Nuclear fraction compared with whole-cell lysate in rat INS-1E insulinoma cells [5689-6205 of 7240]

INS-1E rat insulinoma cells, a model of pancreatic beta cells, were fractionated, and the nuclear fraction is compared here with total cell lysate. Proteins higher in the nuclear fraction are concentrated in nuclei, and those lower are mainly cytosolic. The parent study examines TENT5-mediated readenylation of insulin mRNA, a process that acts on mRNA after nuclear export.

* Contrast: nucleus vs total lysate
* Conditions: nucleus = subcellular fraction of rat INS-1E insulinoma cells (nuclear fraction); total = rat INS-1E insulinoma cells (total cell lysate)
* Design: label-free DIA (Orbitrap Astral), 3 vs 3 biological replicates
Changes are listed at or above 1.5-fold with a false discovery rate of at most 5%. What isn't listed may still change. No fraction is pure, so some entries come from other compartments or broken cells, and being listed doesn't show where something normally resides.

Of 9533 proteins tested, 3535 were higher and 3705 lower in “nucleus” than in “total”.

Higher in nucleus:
* Znf148: 2.2-fold
* Ubtd1: 2.2-fold
* Phf23: 2.2-fold
* Sphkap: 2.2-fold
* Rps11: 2.2-fold
* Lsm6: 2.2-fold
* Snapc4: 2.2-fold
* Q6AY64, UPF0669 protein C6orf120 homolog: 2.2-fold
* Btbd2: 2.2-fold
* Mfng: 2.2-fold
* Sypl1: 2.2-fold
* Slc30a1: 2.2-fold
* Gcfc2: 2.2-fold
* Cadm4: 2.2-fold
* Olfml1: 2.2-fold
* Ppp1cb: 2.2-fold
* Ubxn6: 2.2-fold
* Ngfr: 2.2-fold
* Zbtb39: 2.2-fold
* Chic1: 2.2-fold
* Recql4: 2.2-fold
* Kcna4: 2.2-fold
* Gas2l3: 2.2-fold
* Brinp2: 2.2-fold
* Rab3d: 2.2-fold
* Mms22l: 2.2-fold
* Mgat5: 2.2-fold
* Erp44: 2.2-fold
* Sema6b: 2.2-fold
* G3bp2: 2.2-fold
* Tor4a: 2.2-fold
* Ranbp6: 2.2-fold
* Rpsa: 2.2-fold
* Fbxo10: 2.2-fold
* Ptprm: 2.2-fold
* Ptprs: 2.2-fold
* Kat14: 2.2-fold
* Tada2a: 2.2-fold
* Jph3: 2.2-fold
* Thap1: 2.2-fold
* Rpl34: 2.2-fold
* Usp30: 2.1-fold
* C17h5orf24: 2.1-fold
* Purg: 2.1-fold
* Chchd7: 2.1-fold
* Usp12: 2.1-fold
* Col14a1: 2.1-fold
* Snw1: 2.1-fold
* Ninj1: 2.1-fold
* Nfya: 2.1-fold
* Helz2: 2.1-fold
* Sp3: 2.1-fold
* Phf20: 2.1-fold
* Flrt1: 2.1-fold
* Pcdhgb7: 2.1-fold
* Nabp2: 2.1-fold
* Tgs1: 2.1-fold
* Edc3: 2.1-fold
* C2cd2l: 2.1-fold
* Camta1: 2.1-fold
* Slc38a1: 2.1-fold
* Slc8a2: 2.1-fold
* Fat3: 2.1-fold
* Dmac2: 2.1-fold
* Mcm3: 2.1-fold
* Lztr1: 2.1-fold
* Supt16h: 2.1-fold
* Zkscan1: 2.1-fold
* Zfhx2: 2.1-fold
* Syde2: 2.1-fold
* Rps15a-ps9: 2.1-fold
* Nop9: 2.1-fold
* Kcnq2: 2.1-fold
* Pcf11: 2.1-fold
* Zranb2: 2.1-fold
* Gtf2i: 2.1-fold
* Nfrkb: 2.1-fold
* Atp9a: 2.1-fold
* Gon4l: 2.1-fold
* Helz: 2.1-fold
* Cntrl: 2.1-fold
* Fastkd1: 2.1-fold
* Ext1: 2.1-fold
* Psip1: 2.1-fold
* Eif4e2: 2.1-fold
* Lamb3: 2.1-fold
* Cttn: 2.1-fold
* Gng12: 2.1-fold
* Abcc3: 2.1-fold
* Csnk1d: 2.1-fold
* Arhgef40: 2.1-fold
* Rph3al: 2.1-fold
* Ift172: 2.1-fold
* Usp20: 2.1-fold
* Tonsl: 2.1-fold
* Fat1: 2.1-fold
* Dynll1: 2.1-fold
* Fam120a: 2.1-fold
* Armcx4: 2.1-fold
* Igf2: 2.1-fold
* Cachd1: 2.1-fold
* Prok2: 2.1-fold
* Rpl37a: 2.1-fold
* Rragd: 2.1-fold
* Med25: 2.1-fold
* Rbm26: 2.1-fold
* Larp4: 2.1-fold
* Galnt14: 2.1-fold
* Lmx1b: 2.1-fold
* Keap1: 2.1-fold
* Nacc1: 2.1-fold
* Odf2: 2.1-fold
* Rack1: 2.1-fold
* Rpl36: 2.1-fold
* Ace2: 2.1-fold
* Adamts17: 2.1-fold
* Mcm4: 2.1-fold
* Smc1b: 2.1-fold
* Cul7: 2.1-fold
* Kdm3b: 2.1-fold
* Vegfb: 2.1-fold
* Slc7a5: 2.1-fold
* Tmem130: 2.1-fold
* Sdc1: 2.1-fold
* Ccdc9b: 2.1-fold
* Rps25: 2.1-fold
* Polr2j: 2.1-fold
* Pomgnt2: 2.1-fold
* Prr11: 2.1-fold
* Wdr62: 2.1-fold
* Hunk: 2.1-fold
* Kdm4a: 2.1-fold
* Slc7a6: 2.1-fold
* Zfp407: 2.1-fold
* Gigyf1: 2.1-fold
* Serinc1: 2.1-fold
* Sfxn3: 2.1-fold
* Spryd7: 2.1-fold
* Ptprf: 2.1-fold
* Pycr2: 2.1-fold
* Yme1l1: 2-fold
* Rps17: 2-fold
* Scube1: 2-fold
* Pura: 2-fold
* Nck2: 2-fold
* Clock: 2-fold
* Klhl9: 2-fold
* Tspan33: 2-fold
* Kif27: 2-fold
* Thsd7a: 2-fold
* Prkaca: 2-fold
* Ptprj: 2-fold
* Rarg: 2-fold
* Pgcka1: 2-fold
* Lrp6: 2-fold
* Pomt1: 2-fold
* Wrn: 2-fold
* Snapc2: 2-fold
* Pcdhb2: 2-fold
* Mid2: 2-fold
* Rap2a: 2-fold
* Tex9: 2-fold
* Chd8: 2-fold
* Fam120c: 2-fold
* Hs6st1: 2-fold
* Tbrg1: 2-fold
* Mcm7: 2-fold
* Uvssa: 2-fold
* Tcerg1: 2-fold
* Mcm2: 2-fold
* Ctsa: 2-fold
* Chst11: 2-fold
* Mogat3: 2-fold
* Rps3a: 2-fold
* Rgs17: 2-fold
* Rpl8: 2-fold
* Atp1b3: 2-fold
* Adam10: 2-fold
* Mgat5b: 2-fold
* Igsf3: 2-fold
* Polr2d: 2-fold
* Gramd2b: 2-fold
* Galns: 2-fold
* Sdf2: 2-fold
* Xbp1: 2-fold
* Btbd7: 2-fold
* Tfam: 2-fold
* Pdzrn3: 2-fold
* Mertk: 2-fold
* Plekho1: 2-fold
* Sqstm1: 2-fold
* Prkacb: 2-fold
* Dync1i1: 2-fold
* Robo2: 2-fold
* Aff4: 2-fold
* Supt4h1: 2-fold
* Armcx3: 2-fold
* Cgn: 2-fold
* A1bg: 2-fold
* Plxnb2: 2-fold
* Agap1: 2-fold
* Vwa5b2: 2-fold
* Ppp2r3b: 2-fold
* Slc1a1: 2-fold
* Ptprt: 2-fold
* Xpc: 2-fold
* Gata6: 2-fold
* Dpy30: 2-fold
* Taf8: 2-fold
* Mideas: 2-fold
* Prkar2a: 2-fold
* Tspan15: 2-fold
* Fv1: 2-fold
* Mapk8ip1: 2-fold
* Lin7a: 2-fold
* Zbtb25: 2-fold
* Epcam: 2-fold
* Glipr2: 2-fold
* Rpl15l3: 2-fold
* Lrrfip1: 2-fold
* Tdrd3: 2-fold
* Mcm6: 2-fold
* Mks1: 2-fold
* Rpl22l2: 2-fold
* Fgf12: 2-fold
* Ccnt1: 2-fold
* Pip4p2: 2-fold
* Zfp583: 2-fold
* Kif12: 2-fold
* Polr2g: 2-fold
* Q66H33, Uncharacterized protein C3orf38 homolog: 2-fold
* Ssbp3: 2-fold
* Rpl10: 2-fold
* Nectin3: 2-fold
* Pnkd: 2-fold
* Junb: 2-fold
* Zzz3: 2-fold
* Shisa6: 2-fold
* Zbed4: 2-fold
* Pbx3: 2-fold
* Msi1: 2-fold
* Gba1: 2-fold
* Ccar1: 2-fold
* Rif1: 2-fold
* Ddx28: 2-fold
* Ap1s1: 2-fold
* Clic5: 2-fold
* Gpatch4: 2-fold
* Elavl4: 2-fold
* Dipk2a: 2-fold
* Adgrl3: 2-fold
* Arpc5l: 2-fold
* Tnks: 2-fold
* Arhgef17: 2-fold
* Chst1: 2-fold
* Ccdc40: 2-fold
* Insr: 2-fold
* Zfp768: 2-fold
* Cep55: 1.9-fold

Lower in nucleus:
* Rsph9: 2-fold
* Nagpa: 2-fold
* Golim4: 2-fold
* Atg101: 2-fold
* C10h17orf75: 2-fold
* Map4k3: 2-fold
* Stx17: 2-fold
* Afg3l2: 2-fold
* Spg11: 2-fold
* Napg: 2-fold
* Spcs2: 2-fold
* Myh14: 2-fold
* Aars2: 2-fold
* Anapc2: 2-fold
* Sgk3: 2-fold
* Cdc42bpa: 2-fold
* Abcb10: 2-fold
* Atg16l2: 2-fold
* Kif4a: 2-fold
* Rbx1: 2-fold
* Nfu1: 2-fold
* Xpnpep3: 2-fold
* Rdx: 2-fold
* Tmem100: 2-fold
* Pus1: 2-fold
* Slc22a15: 2-fold
* Hps5: 2-fold
* Tgfbrap1: 2-fold
* Lpcat1: 2-fold
* Tut4: 2-fold
* Clec16a: 2-fold
* Ssu72: 2-fold
* Dync2i2: 2-fold
* Nudt8: 2-fold
* Lipa: 2-fold
* Hus1: 2-fold
* Cry2: 2-fold
* Inppl1: 2-fold
* Stam2: 2-fold
* Wdr81: 2-fold
* Apba1: 2-fold
* Kctd12: 2-fold
* Thnsl1: 2-fold
* Papolg: 2-fold
* Prelid3b: 2-fold
* Emc2: 2-fold
* Tcaf1: 2-fold
* Gtpbp10: 2-fold
* Pccb: 2-fold
* Oxnad1: 2-fold
* Anapc5: 2-fold
* Dnajb12: 2-fold
* Selenof: 2-fold
* Raver2: 2-fold
* Glg1: 2-fold
* Ano10: 2-fold
* Ywhag: 2-fold
* Slc7a14: 2-fold
* Elovl7: 2-fold
* Mterf2: 2-fold
* Derl2: 2-fold
* Ccdc124: 2-fold
* Abca2: 2-fold
* Glmn: 2-fold
* Cept1: 2-fold
* Fnip1: 2-fold
* Prkx: 2-fold
* Snx19: 2-fold
* Zfp207: 2-fold
* Pias2: 2-fold
* Mtif2: 2-fold
* Pon2: 2-fold
* Wdr13: 2-fold
* Dda1: 2-fold
* Tmem33: 2-fold
* Lnpk: 2-fold
* Copz1: 2-fold
* Tmem181: 2-fold
* Arfrp1: 2-fold
* Pigt: 2-fold
* Fndc3a: 2-fold
* Atp2a3: 2-fold
* Tk2: 2-fold
* Tmem177: 2-fold
* Alg12: 2-fold
* Mri1: 2-fold
* Fcho2: 2-fold
* Sv2a: 2-fold
* Enpp2: 2-fold
* Mccc1: 2-fold
* Tnip1: 2-fold
* Rpe: 2-fold
* Gtf2f1: 2-fold
* Mlh1: 2-fold
* Glp1r: 1.9-fold
* Rbl1: 1.9-fold
* Rnf40: 1.9-fold
* Dhcr7: 1.9-fold
* Cdc23: 1.9-fold
* G6pc3: 1.9-fold
* Lysmd4: 1.9-fold
* Tmx3: 1.9-fold
* Bcap31: 1.9-fold
* Degs1: 1.9-fold
* Hmgn5: 1.9-fold
* Twf2: 1.9-fold
* Pam: 1.9-fold
* Pdzk1ip1: 1.9-fold
* R3hdm2: 1.9-fold
* Pole3: 1.9-fold
* Rab12: 1.9-fold
* Myo15b: 1.9-fold
* Mon1b: 1.9-fold
* Ska1: 1.9-fold
* Supt7l: 1.9-fold
* Psd3: 1.9-fold
* Qsox2: 1.9-fold
* Ngly1: 1.9-fold
* Ugt1a6a: 1.9-fold
* Atp5mc1: 1.9-fold
* Canx: 1.9-fold
* Dab2ip: 1.9-fold
* Pex13: 1.9-fold
* Lars2: 1.9-fold
* Dlc1: 1.9-fold
* Rbm33: 1.9-fold
* Tmem134: 1.9-fold
* Tor1aip2: 1.9-fold
* AABR07043897.1: 1.9-fold
* Ccdc47: 1.9-fold
* Ppp2r5b: 1.9-fold
* Clptm1l: 1.9-fold
* Dip2b: 1.9-fold
* Myh10: 1.9-fold
* Atg13: 1.9-fold
* Snupn: 1.9-fold
* Aptx: 1.9-fold
* Ska2: 1.9-fold
* Pja1: 1.9-fold
* Vamp3: 1.9-fold
* Diras1: 1.9-fold
* Fhip2b: 1.9-fold
* Fbxo33: 1.9-fold
* Ikbip: 1.9-fold
* Cmas: 1.9-fold
* Bdh1: 1.9-fold
* Qser1: 1.9-fold
* Aven: 1.9-fold
* Pigs: 1.9-fold
* Tap2: 1.9-fold
* Crls1: 1.9-fold
* Mrps16: 1.9-fold
* Ei24: 1.9-fold
* Tmem120a: 1.9-fold
* Fam177a1: 1.9-fold
* Ddx25: 1.9-fold
* Pip4k2b: 1.9-fold
* Bco2: 1.9-fold
* Immp1l: 1.9-fold
* Fam174a: 1.9-fold
* Emc3: 1.9-fold
* Dhrs13: 1.9-fold
* Polr3g: 1.9-fold
* Ubap2: 1.9-fold
* Prr36: 1.9-fold
* Lpcat3: 1.9-fold
* Polr3a: 1.9-fold
* Pdk2: 1.9-fold
* Paat: 1.9-fold
* Smim26: 1.9-fold
* Man2b1: 1.9-fold
* Smpd2: 1.9-fold
* Plpp6: 1.9-fold
* Far2: 1.9-fold
* Rbm38: 1.9-fold
* Bet1: 1.9-fold
* Cln8: 1.9-fold
* Ep300: 1.9-fold
* Glud1: 1.9-fold
* Nlrp1b: 1.9-fold
* Eml4: 1.9-fold
* Oxtr: 1.9-fold
* Fuca1: 1.9-fold
* Arl8b: 1.9-fold
* Tmed1: 1.9-fold
* Pigm: 1.9-fold
* Txndc15: 1.9-fold
* Tm9sf2: 1.9-fold
* Pisd: 1.9-fold
* Arhgap10: 1.9-fold
* Apoo: 1.9-fold
* Ap4e1: 1.9-fold
* Mpc2: 1.9-fold
* Ergic2: 1.9-fold
* Mtdh: 1.9-fold
* Taf6l: 1.9-fold
* Tubd1: 1.9-fold
* Sp1: 1.9-fold
* Spg21: 1.9-fold
* Ago4: 1.9-fold
* Asphd2: 1.9-fold
* Casd1: 1.9-fold
* Ube4a: 1.9-fold
* Gna12: 1.9-fold
* Bet1l: 1.9-fold
* Pgap3: 1.9-fold
* Ptges2: 1.9-fold
* Hook3: 1.9-fold
* Abhd16a: 1.9-fold
* Slc66a3: 1.9-fold
* Ca5b: 1.9-fold
* Acsm3: 1.9-fold
* Smpd3: 1.9-fold
* Pex16: 1.9-fold
* Mast4: 1.9-fold
* Bcap29: 1.9-fold
* Tmem101: 1.9-fold
* Plbd2: 1.9-fold
* Mapkap1: 1.9-fold
* Pla2g6: 1.9-fold
* Abcd1: 1.9-fold
* Hecw2: 1.9-fold
* Serhl2: 1.9-fold
* Sumf1: 1.9-fold
* Slc25a3: 1.9-fold
* Clpx: 1.9-fold
* Kcnk6: 1.9-fold
* Smarcal1: 1.8-fold
* Capsl: 1.8-fold
* Lig3: 1.8-fold
* Fads3: 1.8-fold
* Pithd1: 1.8-fold
* Tti2: 1.8-fold
* Epdr1: 1.8-fold
* Dus1l: 1.8-fold
* Serpine1: 1.8-fold
* Arid3a: 1.8-fold
* Slc35a1: 1.8-fold
* Tmem129: 1.8-fold
* Tfeb: 1.8-fold
* Cyp4f17: 1.8-fold
* Polr1b: 1.8-fold
* Slc25a21: 1.8-fold
* Tnks1bp1: 1.8-fold
* Pigo: 1.8-fold
* Slc36a4: 1.8-fold
* Atp5f1a: 1.8-fold
* Trappc3: 1.8-fold
* Cbln1: 1.8-fold
* Ddb1: 1.8-fold
* Mboat2: 1.8-fold
* Elapor1: 1.8-fold
* Spcs1: 1.8-fold
* Aup1: 1.8-fold
* Tmem222: 1.8-fold
* Sgpl1: 1.8-fold
* Ulk1: 1.8-fold
* Bicc1: 1.8-fold